**Switching B cell complex subunit SWAP70 (SWAP70) in Chlorocebus sabaeus**

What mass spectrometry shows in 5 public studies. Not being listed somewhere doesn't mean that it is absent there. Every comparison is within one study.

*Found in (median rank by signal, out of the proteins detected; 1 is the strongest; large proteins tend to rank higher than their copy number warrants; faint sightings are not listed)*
* Vero E6 cells [#820 of 5100 (2 studies, 250 to 1400)]
* Vero E6 cells (Chlorocebus sabaeus with Severe acute respiratory syndrome coronavirus 2) [#1100 of 4300 (4 studies, 580 to 2100)]
* COS-7 cells [#3500 of 7900 (1 study)]